== NAD(P)H dehydrogenase, quinone 1 (nqo1) in Xenopus tropicalis ==

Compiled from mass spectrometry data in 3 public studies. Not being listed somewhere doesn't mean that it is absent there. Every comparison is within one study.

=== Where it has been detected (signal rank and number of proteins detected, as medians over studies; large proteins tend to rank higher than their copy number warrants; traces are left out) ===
  embryo: rank 440 of 1900 (1 study)
  toe tip: rank 620 of 2300 (1 study)
  toe tip with claw: rank 670 of 2100 (1 study)
  back skin: rank 990 of 2100 (1 study)

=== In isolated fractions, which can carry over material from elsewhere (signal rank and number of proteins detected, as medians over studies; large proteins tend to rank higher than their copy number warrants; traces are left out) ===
  skin, stratum corneum: rank 340 of 1200 (1 study)

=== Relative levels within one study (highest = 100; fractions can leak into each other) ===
  toe tip 100, toe tip with claw 81, back skin 47

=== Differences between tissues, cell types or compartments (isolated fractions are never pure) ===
  clawless outer toe tips vs back skin [Xenopus tropicalis]: 2.1-fold higher (n=3)